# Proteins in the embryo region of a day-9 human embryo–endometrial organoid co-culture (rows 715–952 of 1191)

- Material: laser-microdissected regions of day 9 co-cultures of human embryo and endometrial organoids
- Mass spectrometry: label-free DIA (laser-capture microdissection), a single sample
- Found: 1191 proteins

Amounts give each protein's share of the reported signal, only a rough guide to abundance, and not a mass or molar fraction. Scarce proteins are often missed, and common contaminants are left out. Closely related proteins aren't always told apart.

gene,description,amount (%)
EIF3G,Eukaryotic translation initiation factor 3 subunit G,0.025
PCNA,Proliferating cell nuclear antigen,0.025
RPL24,Large ribosomal subunit protein eL24,0.025
UBE2I,SUMO-conjugating enzyme UBC9,0.025
PUF60,Poly(U)-binding-splicing factor PUF60,0.025
LRRC47,Leucine-rich repeat-containing protein 47,0.025
MCM6,DNA replication licensing factor MCM6,0.025
RPL37A,Large ribosomal subunit protein eL43,0.025
UQCRC1,"Cytochrome b-c1 complex subunit 1, mitochondrial",0.025
ANPEP,Aminopeptidase N,0.025
MCM3,DNA replication licensing factor MCM3,0.025
TCOF1,Treacle protein,0.025
CHD4/CHD5,Chromodomain-helicase-DNA-binding protein 4,0.025
SLC25A24,Mitochondrial adenyl nucleotide antiporter SLC25A24,0.025
FKBP4,Peptidyl-prolyl cis-trans isomerase FKBP4,0.025
CS,"Citrate synthase, mitochondrial",0.025
ATP1B3,Sodium/potassium-transporting ATPase subunit beta-3,0.024
NCCRP1,F-box only protein 50,0.024
KIF5B,Kinesin-1 heavy chain,0.024
HSPG2,Basement membrane-specific heparan sulfate proteoglycan core protein,0.024
UQCRFS1P1/UQCRFS1,Putative cytochrome b-c1 complex subunit Rieske-like protein 1,0.024
DNAJA1,DnaJ homolog subfamily A member 1,0.024
CPNE3,Copine-3,0.024
SUB1,Activated RNA polymerase II transcriptional coactivator p15,0.024
PACSIN2,Protein kinase C and casein kinase substrate in neurons protein 2,0.024
F12,Coagulation factor XII,0.024
EIF3D,Eukaryotic translation initiation factor 3 subunit D,0.024
CHCHD3,MICOS complex subunit MIC19,0.024
SFN,14-3-3 protein sigma,0.024
SNX5,Sorting nexin-5,0.024
ACAT2,"Acetyl-CoA acetyltransferase, cytosolic",0.024
NOP2,28S rRNA (cytosine(4447)-C(5))-methyltransferase,0.024
PPP2R1A,Serine/threonine-protein phosphatase 2A 65 kDa regulatory subunit A alpha isoform,0.024
PSMA5,Proteasome subunit alpha type-5,0.024
GOT1,"Aspartate aminotransferase, cytoplasmic",0.024
MRTO4,mRNA turnover protein 4 homolog,0.024
TRA2A,Transformer-2 protein homolog alpha,0.023
NCSTN,Nicastrin,0.023
GLOD4,Glyoxalase domain-containing protein 4,0.023
PNN,Pinin,0.023
STOML2,"Stomatin-like protein 2, mitochondrial",0.023
CPA4,Carboxypeptidase A4,0.023
MAGT1,Dolichyl-diphosphooligosaccharide--protein glycosyltransferase subunit MAGT1,0.023
ARPC1B,Actin-related protein 2/3 complex subunit 1B,0.023
AP1G1,AP-1 complex subunit gamma-1,0.023
KARS1,Lysine--tRNA ligase,0.023
CIAPIN1,Anamorsin,0.023
G3BP1,Ras GTPase-activating protein-binding protein 1,0.023
CYFIP1,Cytoplasmic FMR1-interacting protein 1,0.023
SEC31A,Protein transport protein Sec31A,0.023
PFAS,Phosphoribosylformylglycinamidine synthase,0.022
PES1,Pescadillo homolog,0.022
NUP98,Nuclear pore complex protein Nup98-Nup96,0.022
AGRN,Agrin,0.022
RSL1D1,Ribosomal L1 domain-containing protein 1,0.022
ERMP1,Endoplasmic reticulum metallopeptidase 1,0.022
SERPING1,Plasma protease C1 inhibitor,0.022
HDLBP,Vigilin,0.022
NUP160,Nuclear pore complex protein Nup160,0.022
CARM1,Histone-arginine methyltransferase CARM1,0.022
LYPLA1,Acyl-protein thioesterase 1,0.022
NOMO3/NOMO1/NOMO2,BOS complex subunit NOMO3,0.022
YARS1,"Tyrosine--tRNA ligase, cytoplasmic",0.022
CAST,Calpastatin,0.022
DDX1,ATP-dependent RNA helicase DDX1,0.022
NRAS/KRAS,GTPase NRas,0.022
NLRP11,"NACHT, LRR and PYD domains-containing protein 11",0.022
CCAR2,Cell cycle and apoptosis regulator protein 2,0.022
DPYSL2,Dihydropyrimidinase-related protein 2,0.022
CTNNB1,Catenin beta-1,0.022
MYO1B,Unconventional myosin-Ib,0.022
FAF2,FAS-associated factor 2,0.021
VIM,Vimentin,0.021
DRG1,Developmentally-regulated GTP-binding protein 1,0.021
BCLAF1,Bcl-2-associated transcription factor 1,0.021
SPINT1,Kunitz-type protease inhibitor 1,0.021
USO1,General vesicular transport factor p115,0.021
MCM4,DNA replication licensing factor MCM4,0.021
ERLIN2,Erlin-2,0.021
IMPDH2,Inosine-5'-monophosphate dehydrogenase 2,0.021
DEK,Protein DEK,0.021
NLRP13,"NACHT, LRR and PYD domains-containing protein 13",0.021
ATP5PO,"ATP synthase peripheral stalk subunit OSCP, mitochondrial",0.021
NLRP9,"NACHT, LRR and PYD domains-containing protein 9",0.021
GSTM3,Glutathione S-transferase Mu 3,0.021
MLEC,Malectin,0.021
IPO5,Importin-5,0.021
IMPA2,Inositol monophosphatase 2,0.021
H2BC26,Histone H2B type 3-B,0.021
NUCB1,Nucleobindin-1,0.021
DNMT1,DNA (cytosine-5)-methyltransferase 1,0.021
CTSB,Cathepsin B,0.021
LARS1,"Leucine--tRNA ligase, cytoplasmic",0.021
CYB5B,Cytochrome b5 type B,0.021
CAPN1,Calpain-1 catalytic subunit,0.021
EXOSC2,Exosome complex component RRP4,0.021
NCKAP1,Nck-associated protein 1,0.021
PRPS2,Ribose-phosphate pyrophosphokinase 2,0.02
PRDX4,Peroxiredoxin-4,0.02
PLOD1,"Procollagen-lysine,2-oxoglutarate 5-dioxygenase 1",0.02
ACP1,Low molecular weight phosphotyrosine protein phosphatase,0.02
DDX6,Probable ATP-dependent RNA helicase DDX6,0.02
SRRM1,Serine/arginine repetitive matrix protein 1,0.02
ATP5F1D,"ATP synthase F(1) complex subunit delta, mitochondrial",0.02
GPX1,Glutathione peroxidase 1,0.02
KPNA2,Importin subunit alpha-1,0.02
DTYMK,Thymidylate kinase,0.02
NUP205,Nuclear pore complex protein Nup205,0.02
EIF2S2,Eukaryotic translation initiation factor 2 subunit 2,0.02
ESYT1,Extended synaptotagmin-1,0.02
RBM25,RNA-binding protein 25,0.02
CYB5R1,NADH-cytochrome b5 reductase 1,0.02
TRMT112,Multifunctional methyltransferase subunit TRM112-like protein,0.02
HK1,Hexokinase-1,0.02
G3BP2,Ras GTPase-activating protein-binding protein 2,0.02
MAPRE1,Microtubule-associated protein RP/EB family member 1,0.02
AAAS,Aladin,0.02
EIF4G2,Eukaryotic translation initiation factor 4 gamma 2,0.019
EXOSC4,Exosome complex component RRP41,0.019
CD5L,CD5 antigen-like,0.019
PFDN2,Prefoldin subunit 2,0.019
SEH1L,Nucleoporin SEH1,0.019
NUDCD1,NudC domain-containing protein 1,0.019
SNX6,Sorting nexin-6,0.019
PPP4C,Serine/threonine-protein phosphatase 4 catalytic subunit,0.019
HDGF,Hepatoma-derived growth factor,0.019
ITGB4,Integrin beta-4,0.019
TNKS1BP1,182 kDa tankyrase-1-binding protein,0.019
EHD4,EH domain-containing protein 4,0.019
QPRT,Nicotinate-nucleotide pyrophosphorylase [carboxylating],0.019
WDR18,WD repeat-containing protein 18,0.019
CHMP4B,Charged multivesicular body protein 4b,0.019
CD2AP,CD2-associated protein,0.019
AFDN,Afadin,0.019
TM9SF2,Transmembrane 9 superfamily member 2,0.019
RAB10,Ras-related protein Rab-10,0.019
PPA2,"Inorganic pyrophosphatase 2, mitochondrial",0.019
DDX46,Probable ATP-dependent RNA helicase DDX46,0.019
CAB39,Calcium-binding protein 39,0.019
CSDE1,Cold shock domain-containing protein E1,0.018
MAPK1,Mitogen-activated protein kinase 1,0.018
GARS1,Glycine--tRNA ligase,0.018
PRPF8,Pre-mRNA-processing-splicing factor 8,0.018
PARD6B,Partitioning defective 6 homolog beta,0.018
TM9SF3,Transmembrane 9 superfamily member 3,0.018
PSMA2,Proteasome subunit alpha type-2,0.018
AKR1B1,Aldo-keto reductase family 1 member B1,0.018
CPVL,Probable serine carboxypeptidase CPVL,0.018
SART3,"Spliceosome associated factor 3, U4/U6 recycling protein",0.018
NUDT5,ADP-sugar pyrophosphatase,0.018
EEF1E1,Eukaryotic translation elongation factor 1 epsilon-1,0.018
ATP5PB,"ATP synthase peripheral stalk subunit b, mitochondrial",0.018
GOT2,"Aspartate aminotransferase, mitochondrial",0.018
EPB41L2,Band 4.1-like protein 2,0.018
CST4,Cystatin-S,0.018
NUP153,Nuclear pore complex protein Nup153,0.018
HEATR1,HEAT repeat-containing protein 1,0.018
TGM2,Protein-glutamine gamma-glutamyltransferase 2,0.018
NSFL1C,NSFL1 cofactor p47,0.017
WFS1,Wolframin,0.017
VDAC3,Non-selective voltage-gated ion channel VDAC3,0.017
NACA,"Nascent polypeptide-associated complex subunit alpha, muscle-specific form",0.017
RBM4B/RBM4,RNA-binding protein 4B,0.017
C1QBP,"Complement component 1 Q subcomponent-binding protein, mitochondrial",0.017
ALDH18A1,Delta-1-pyrroline-5-carboxylate synthase,0.017
TOMM34,Mitochondrial import receptor subunit TOM34,0.017
ELOB,Elongin-B,0.017
ACAT1,"Acetyl-CoA acetyltransferase, mitochondrial",0.017
AK2,"Adenylate kinase 2, mitochondrial",0.017
DCXR,L-xylulose reductase,0.017
CSTF2,Cleavage stimulation factor subunit 2,0.017
LAMB3,Laminin subunit beta-3,0.017
DNAJC7,DnaJ homolog subfamily C member 7,0.017
SRP9,Signal recognition particle 9 kDa protein,0.017
ITGA6,Integrin alpha-6,0.017
SF3A1,Splicing factor 3A subunit 1,0.017
NAA50,N-alpha-acetyltransferase 50,0.017
UGDH,UDP-glucose 6-dehydrogenase,0.017
GLRX3,Glutaredoxin-3,0.017
NHP2,H/ACA ribonucleoprotein complex subunit 2,0.017
KIAA1217,Sickle tail protein homolog,0.017
GGCT,Gamma-glutamylcyclotransferase,0.017
MCM5,DNA replication licensing factor MCM5,0.017
DNAJB11,DnaJ homolog subfamily B member 11,0.017
HEXIM1,Protein HEXIM1,0.016
PPID,Peptidyl-prolyl cis-trans isomerase D,0.016
JPT2,Jupiter microtubule associated homolog 2,0.016
A1BG,Alpha-1B-glycoprotein,0.016
PRDX3,"Thioredoxin-dependent peroxide reductase, mitochondrial",0.016
CKAP4,Cytoskeleton-associated protein 4,0.016
GBF1,Golgi-specific brefeldin A-resistance guanine nucleotide exchange factor 1,0.016
ATP5ME,"ATP synthase F(0) complex subunit e, mitochondrial",0.016
FLOT2,Flotillin-2,0.016
PRKCSH,Glucosidase 2 subunit beta,0.016
MYO6,Unconventional myosin-VI,0.016
PPAT,Amidophosphoribosyltransferase,0.016
CSTB,Cystatin-B,0.016
DIS3,Exosome complex exonuclease RRP44,0.016
PABPN1,Polyadenylate-binding protein 2,0.016
ANKZF1,tRNA endonuclease ANKZF1,0.016
AHCYL2,Adenosylhomocysteinase 3,0.016
STUB1,E3 ubiquitin-protein ligase CHIP,0.016
FKBP3,Peptidyl-prolyl cis-trans isomerase FKBP3,0.016
STAU1,Double-stranded RNA-binding protein Staufen homolog 1,0.016
LAMC2,Laminin subunit gamma-2,0.016
CRYZ,Quinone oxidoreductase,0.016
GSS,Glutathione synthetase,0.016
SLC25A6,ADP/ATP translocase 3,0.016
TMED7,Transmembrane emp24 domain-containing protein 7,0.016
NOP56,Nucleolar protein 56,0.016
SRP54,Signal recognition particle subunit SRP54,0.015
PGAM5,"Serine/threonine-protein phosphatase PGAM5, mitochondrial",0.015
MACF1,"Microtubule-actin cross-linking factor 1, isoforms 1/2/3/4/5",0.015
RPL36,Large ribosomal subunit protein eL36,0.015
PKP1,Plakophilin-1,0.015
PRPF3,U4/U6 small nuclear ribonucleoprotein Prp3,0.015
CKAP5,Cytoskeleton-associated protein 5,0.015
PSME3,Proteasome activator complex subunit 3,0.015
EMC1,ER membrane protein complex subunit 1,0.015
SERPINB7,Serpin B7,0.015
NAP1L1,Nucleosome assembly protein 1-like 1,0.015
FTL,Ferritin light chain,0.015
USP10,Ubiquitin carboxyl-terminal hydrolase 10,0.015
PYGL,"Glycogen phosphorylase, liver form",0.015
EXOSC10,Exosome complex component 10,0.015
ZFP36L1,mRNA decay activator protein ZFP36L1,0.015
ACSL3,Fatty acid CoA ligase Acsl3,0.015
EIF3M,Eukaryotic translation initiation factor 3 subunit M,0.015
PGLS,6-phosphogluconolactonase,0.015
ESYT2,Extended synaptotagmin-2,0.015
NANS,N-acetylneuraminate-9-phosphate synthase,0.015
APEH,Acylamino-acid-releasing enzyme,0.015
NMT1,Glycylpeptide N-tetradecanoyltransferase 1,0.015
KLC1,Kinesin light chain 1,0.015
SKP1,S-phase kinase-associated protein 1,0.015
RTN3,Reticulon-3,0.015
CBS,Cystathionine beta-synthase,0.015
PSMD5,26S proteasome non-ATPase regulatory subunit 5,0.015